Title: PF3D7_1402100 (tRNA pseudouridine(55) synthase), Plasmodium falciparum

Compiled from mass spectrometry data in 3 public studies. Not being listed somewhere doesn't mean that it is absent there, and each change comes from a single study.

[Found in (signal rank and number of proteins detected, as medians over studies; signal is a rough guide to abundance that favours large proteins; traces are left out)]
* cultured cells	rank 2100 of 4100 (1 study)
* asexual blood stage (Plasmodium falciparum with Homo sapiens)	rank 2800 of 5900 (1 study)
* gametocytes	rank 2900 of 4300 (1 study)

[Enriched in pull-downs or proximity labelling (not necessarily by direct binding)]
* SPM3-BirA*-GFP pull-down vs parental control pull-down [streptavidin pull-downs from Plasmodium falciparum 3D7-iGP stage III gametocytes grown in human erythrocytes]: 2.1× (n=3)